## DDP1 Diphosphoinositol polyphosphate phosphohydrolase DDP1, Saccharomyces cerevisiae

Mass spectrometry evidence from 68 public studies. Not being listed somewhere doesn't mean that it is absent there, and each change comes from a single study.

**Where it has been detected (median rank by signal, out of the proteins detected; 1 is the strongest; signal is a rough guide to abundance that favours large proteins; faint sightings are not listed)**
- meiotic cells — no. 1000 of 2600 (1 study)
- cultured cells — no. 1300 of 3300 (63 studies, middle half 1000 to 1800)
- colonies — no. 1300 of 2500 (1 study)

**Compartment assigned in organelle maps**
- cytosol — yeast cells

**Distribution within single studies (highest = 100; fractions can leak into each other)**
- fractions of cultured cells: whole 100, crude membranes 77, ER membranes, Rtn1 immunoisolation 25, carbonate-washed membranes 23
- fractions of cultured cells: 30 kDa filter retentate 100, 50 kDa filter retentate 56, 100 kDa filter retentate 20

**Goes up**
- wild-type Saccharomyces cerevisiae cells grown in SCD medium | tunicamycin (4 h) vs untreated | 1.5x (n=4)
- Saccharomyces cerevisiae chemostat cultures at dilution rate 0.2 per hour | nitrogen limitation (C/N 50) vs carbon limitation | 1.7x (n=2)
- diploid SK1 budding yeast cells | 10 h vs 0 h in sporulation medium | 1.6x (n=3)
- clarified lysate of Saccharomyces cerevisiae BY4742 cells from log-phase culture | desiccated and rehydrated soluble fraction vs total lysate | 2.3x (n=3)

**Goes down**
- Saccharomyces cerevisiae W303-derived yeast cells | pho81 deletion vs wild type, both under phosphate starvation | 1.9x (n=3)
- Saccharomyces cerevisiae W303-derived yeast cells | atg13 pho81 double deletion vs wild type, both under phosphate starvation | 1.9x (n=3)
- whole cells of Saccharomyces cerevisiae strain BY4741 | oleate vs glucose as carbon source | 1.5x (n=4)

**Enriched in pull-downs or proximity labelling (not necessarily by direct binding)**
- cobalt-affinity pull-downs from UV-irradiated Saccharomyces cerevisiae W303 cells | His-Hsp90-Bpa pull-down vs untagged strain pull-down | quantified only in Hsp90-Bpa (n=3)